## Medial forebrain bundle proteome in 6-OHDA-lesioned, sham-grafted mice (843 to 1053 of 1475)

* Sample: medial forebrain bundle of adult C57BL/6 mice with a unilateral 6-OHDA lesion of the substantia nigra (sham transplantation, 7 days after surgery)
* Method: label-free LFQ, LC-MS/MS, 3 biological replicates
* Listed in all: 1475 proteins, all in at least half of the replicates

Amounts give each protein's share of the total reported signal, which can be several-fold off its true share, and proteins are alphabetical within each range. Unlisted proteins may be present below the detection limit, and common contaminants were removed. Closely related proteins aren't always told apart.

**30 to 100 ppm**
gene name	protein name
Abi1	Abl interactor 1
Acp1	Low molecular weight phosphotyrosine protein phosphatase
Acsf2	Medium-chain acyl-CoA ligase ACSF2, mitochondrial
Adss2	Adenylosuccinate synthetase isozyme 2
Ahcyl2	Putative adenosylhomocysteinase 3
Aifm1	Apoptosis-inducing factor 1, mitochondrial
Ak3	GTP:AMP phosphotransferase AK3, mitochondrial
Ak4	Adenylate kinase 4, mitochondrial
Ank3	Ankyrin-3
Ap1g1	AP-1 complex subunit gamma-1
App	Amyloid-beta precursor protein
Arf4	ADP-ribosylation factor 4
Arl8a	ADP-ribosylation factor-like protein 8A
Aspa	Aspartoacylase
Atcay	Caytaxin
Atp6ap1	V-type proton ATPase subunit S1
Atp6v1g1	V-type proton ATPase subunit G 1
Baiap3	BAI1-associated protein 3
Blmh	Bleomycin hydrolase
Bphl	Serine hydrolase BPHL
Bsg	Basigin
Cab39	Calcium-binding protein 39
Cacna2d2	Voltage-dependent calcium channel subunit alpha-2/delta-2
Camk1d	Calcium/calmodulin-dependent protein kinase type 1D
Capns1	Calpain small subunit 1
Carmil2	Capping protein, Arp2/3 and myosin-I linker protein 2
Cask	Peripheral plasma membrane protein CASK
Caskin1	Caskin-1
Cbx3	Chromobox protein homolog 3
Cdh13	Cadherin-13
Cdh2	Cadherin-2
Chchd6	MICOS complex subunit Mic25
Ckap5	Cytoskeleton-associated protein 5
Clasp2	CLIP-associating protein 2
Clic4	Chloride intracellular channel protein 4
Clpp	ATP-dependent Clp protease proteolytic subunit, mitochondrial
Clu	Clusterin
Cmas	N-acylneuraminate cytidylyltransferase
Cntn2	Contactin-2
Cntnap2	Contactin-associated protein-like 2
Cops3	COP9 signalosome complex subunit 3
Cops5	COP9 signalosome complex subunit 5
Cops8	COP9 signalosome complex subunit 8
Cryz	Quinone oxidoreductase
Csnk2a1	Casein kinase II subunit alpha
Cttn	Src substrate cortactin
Dclk1	Serine/threonine-protein kinase DCLK1
Ddb1	DNA damage-binding protein 1
Ddc	Aromatic-L-amino-acid decarboxylase
Ddx1	ATP-dependent RNA helicase DDX1
Ddx3x/D1Pas1	ATP-dependent RNA helicase DDX3X
Dnaja1	DnaJ homolog subfamily A member 1
Dnaja2	DnaJ homolog subfamily A member 2
Dusp3	Dual specificity protein phosphatase 3
Enpp6	Glycerophosphocholine cholinephosphodiesterase ENPP6
Ensa	Alpha-endosulfine
Epdr1	Mammalian ependymin-related protein 1
Eps15l1	Epidermal growth factor receptor substrate 15-like 1
Erlin2	Erlin-2
Ermn	Ermin
Erp29	Endoplasmic reticulum resident protein 29
Etfdh	Electron transfer flavoprotein-ubiquinone oxidoreductase, mitochondrial
Fahd2a	Oxaloacetate tautomerase Fahd2a, mitochondrial
Fam162a	Protein FAM162A
Fkbp4	Peptidyl-prolyl cis-trans isomerase FKBP4
Flot1	Flotillin-1
G6pdx	Glucose-6-phosphate 1-dehydrogenase X
Gabarapl2	Gamma-aminobutyric acid receptor-associated protein-like 2
Ganab	Neutral alpha-glucosidase AB
Gdap1l1	Ganglioside-induced differentiation-associated protein 1-like 1
Get3	ATPase GET3
Glo1	Lactoylglutathione lyase
Glrx	Glutaredoxin-1
Glrx3	Glutaredoxin-3
Gna11	Guanine nucleotide-binding protein subunit alpha-11
Gnal	Guanine nucleotide-binding protein G(olf) subunit alpha
Gpr158	Metabotropic glycine receptor
Gps1	COP9 signalosome complex subunit 1
Gsn	Gelsolin
Gstz1	Maleylacetoacetate isomerase
Hadh	Hydroxyacyl-coenzyme A dehydrogenase, mitochondrial
Hdhd2	Haloacid dehalogenase-like hydrolase domain-containing protein 2
Hibch	3-hydroxyisobutyryl-CoA hydrolase, mitochondrial
Hnrnpdl	Heterogeneous nuclear ribonucleoprotein D-like
Ilf2	Interleukin enhancer-binding factor 2
Inpp1	Inositol polyphosphate 1-phosphatase
Ipo5	Importin-5
Ipo7	Importin-7
Iqsec1	IQ motif and SEC7 domain-containing protein 1
Kbtbd11	Kelch repeat and BTB domain-containing protein 11
Kcnj10	ATP-sensitive inward rectifier potassium channel 10
Kctd12	BTB/POZ domain-containing protein KCTD12
Khsrp	Far upstream element-binding protein 2
Kif1a	Kinesin-like protein KIF1A
Kif5c	Kinesin heavy chain isoform 5C
Klc1	Kinesin light chain 1
Lmnb1	Lamin-B1
Lonp1	Lon protease homolog, mitochondrial
Macroh2a1	Core histone macro-H2A.1
Map4	Microtubule-associated protein 4
Mapre1	Microtubule-associated protein RP/EB family member 1
Mat2a	S-adenosylmethionine synthase isoform type-2
Mff	Mitochondrial fission factor
Msn	Moesin
mt-Nd2	NADH-ubiquinone oxidoreductase chain 2
Mtch1	Mitochondrial carrier homolog 1
Mtx2	Metaxin-2
Nap1l4	Nucleosome assembly protein 1-like 4
Nap1l5	Nucleosome assembly protein 1-like 5
Nceh1	Neutral cholesterol ester hydrolase 1
Ncs1	Neuronal calcium sensor 1
Ndufb11	NADH dehydrogenase [ubiquinone] 1 beta subcomplex subunit 11, mitochondrial
Nebl	LIM zinc-binding domain-containing Nebulette
Nherf1	Na(+)/H(+) exchange regulatory cofactor NHE-RF1
Nisch	Nischarin
Nudc	Nuclear migration protein nudC
Nudt3	Diphosphoinositol polyphosphate phosphohydrolase 1
Osbpl1a	Oxysterol-binding protein-related protein 1
Pa2g4	Proliferation-associated protein 2G4
Pacs1	Phosphofurin acidic cluster sorting protein 1
Paics	Bifunctional phosphoribosylaminoimidazole carboxylase/phosphoribosylaminoimidazole succinocarboxamide synthetase
Pak3	Serine/threonine-protein kinase PAK 3
Pccb	Propionyl-CoA carboxylase beta chain, mitochondrial
Pclo	Protein piccolo
Pdcd5	Programmed cell death protein 5
Penk	Proenkephalin-A
Pex5l	PEX5-related protein
Phpt1	14 kDa phosphohistidine phosphatase
Phyhip	Phytanoyl-CoA hydroxylase-interacting protein
Pip5k1c	Phosphatidylinositol 4-phosphate 5-kinase type-1 gamma
Plcxd3	PI-PLC X domain-containing protein 3
Ppfia3	Liprin-alpha-3
Ppib	Peptidyl-prolyl cis-trans isomerase B
Ppm1e	Protein phosphatase 1E
Ppme1	Protein phosphatase methylesterase 1
Ppp1r9b	Neurabin-2
Ppp2r5e	Serine/threonine-protein phosphatase 2A 56 kDa regulatory subunit epsilon isoform
Ppt1	Palmitoyl-protein thioesterase 1
Prps1/Prps2	Ribose-phosphate pyrophosphokinase 1
Psma1	Proteasome subunit alpha type-1
Psma3	Proteasome subunit alpha type-3
Psmb2	Proteasome subunit beta type-2
Psmb3	Proteasome subunit beta type-3
Psmb4	Proteasome subunit beta type-4
Psmb5	Proteasome subunit beta type-5
Psmc1	26S proteasome regulatory subunit 4
Psmc6	26S proteasome regulatory subunit 10B
Psmd1	26S proteasome non-ATPase regulatory subunit 1
Psmd13	26S proteasome non-ATPase regulatory subunit 13
Psmd5	26S proteasome non-ATPase regulatory subunit 5
Ptpn11	Tyrosine-protein phosphatase non-receptor type 11
Purb	Transcriptional regulator protein Pur-beta
Rab18	Ras-related protein Rab-18
Rab21	Ras-related protein Rab-21
Rab35	Ras-related protein Rab-35
Rab5b	Ras-related protein Rab-5B
Rad23b	UV excision repair protein RAD23 homolog B
Rbmx/Rbmxl1	RNA-binding motif protein, X chromosome
Rdx	Radixin
Rgs6	Regulator of G-protein signaling 6
Rock2	Rho-associated protein kinase 2
Rpl30	Large ribosomal subunit protein eL30
Rpl7	Large ribosomal subunit protein uL30
Rpl9	Large ribosomal subunit protein uL6
Rps12	Small ribosomal subunit protein eS12
Rps16	Small ribosomal subunit protein uS9
Rps17	Small ribosomal subunit protein eS17
Rps28	Small ribosomal subunit protein eS28
Rps7	Small ribosomal subunit protein eS7
Rps9	Small ribosomal subunit protein uS4
Sacm1l	Phosphatidylinositol-3-phosphatase SAC1
Sccpdh	Saccharopine dehydrogenase-like oxidoreductase
Scn3a	Sodium channel protein type 3 subunit alpha
Scp2	Sterol carrier protein 2
Sec13	Protein SEC13 homolog
Sec31a	Protein transport protein Sec31A
Septin4	Septin-4
Serpinb1a	Leukocyte elastase inhibitor A
Sh3bgrl2	SH3 domain-binding glutamic acid-rich-like protein 2
Sh3gl3	Endophilin-A3
Slc12a2	Solute carrier family 12 member 2
Slc17a7	Vesicular glutamate transporter 1
Slc7a5	Large neutral amino acids transporter small subunit 1
Smap1	Stromal membrane-associated protein 1
Snx1	Sorting nexin-1
Sri	Sorcin
Srr	Serine racemase
Stam	Signal transducing adapter molecule 1
Strap	Serine-threonine kinase receptor-associated protein
Stx12	Syntaxin-12
Stx7	Syntaxin-7
Syncrip	Heterogeneous nuclear ribonucleoprotein Q
Syngap1	Ras/Rap GTPase-activating protein SynGAP
Tmem30a	Cell cycle control protein 50A
Tpp2	Tripeptidyl-peptidase 2
Trim2	Tripartite motif-containing protein 2
Tsn	Translin
Tubb6	Tubulin beta-6 chain
Txnrd1	Thioredoxin reductase 1, cytoplasmic
Uba2	SUMO-activating enzyme subunit 2
Ube2l3	Ubiquitin-conjugating enzyme E2 L3
Ube2o	(E3-independent) E2 ubiquitin-conjugating enzyme UBE2O
Ugp2	UTP--glucose-1-phosphate uridylyltransferase
Uso1	General vesicular transport factor p115
Usp14	Ubiquitin carboxyl-terminal hydrolase 14
Vapb	Vesicle-associated membrane protein-associated protein B
Vbp1	Prefoldin subunit 3
Vim	Vimentin
Vps26b	Vacuolar protein sorting-associated protein 26B
Wdr37	WD repeat-containing protein 37
Ykt6	Synaptobrevin homolog YKT6